# CG8128, CG8128, isoform A in Drosophila melanogaster

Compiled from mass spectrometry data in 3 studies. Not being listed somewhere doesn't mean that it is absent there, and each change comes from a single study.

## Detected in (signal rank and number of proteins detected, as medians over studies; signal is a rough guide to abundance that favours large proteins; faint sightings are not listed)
- midgut  rank 350 of 2400 (1 study)
- whole body  rank 1400 of 3100 (1 study)
- head  rank 2600 of 5300 (1 study)